**VMP1 – Vacuole membrane protein 1, Canis lupus**

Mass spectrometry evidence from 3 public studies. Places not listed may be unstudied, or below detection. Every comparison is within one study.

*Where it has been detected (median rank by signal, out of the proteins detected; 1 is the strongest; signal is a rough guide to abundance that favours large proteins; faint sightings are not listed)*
  endothelial colony-forming cells  rank 3400 of 7200 (1 study)

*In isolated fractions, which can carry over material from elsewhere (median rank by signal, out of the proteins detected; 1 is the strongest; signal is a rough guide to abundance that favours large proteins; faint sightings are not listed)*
  duodenum, mucus  rank 750 of 3300 (1 study)
  jejunum, mucus  rank 850 of 3500 (1 study)

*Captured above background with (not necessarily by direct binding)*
  anti-GFP pull-downs from MDCK-C7 cells expressing tagged human claudins or GFP; claudin 12 pull-down vs GFP alone: 2.2x (n=4)